Title: Inx3 (Innexin inx3), Drosophila melanogaster

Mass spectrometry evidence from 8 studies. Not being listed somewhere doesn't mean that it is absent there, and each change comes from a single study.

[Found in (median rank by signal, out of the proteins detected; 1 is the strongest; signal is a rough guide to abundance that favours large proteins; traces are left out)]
- head | no. 650 of 4600 (4 studies, 280 to 1700)
- female reproductive tract | no. 1000 of 1700 (1 study)
- prepupa | no. 3000 of 6900 (1 study)
- testis | no. 3700 of 5700 (1 study)

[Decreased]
- dissected guts of adult male Drosophila melanogaster; P. entomophila infection (16 h) vs uninfected: 1.5x (n=5)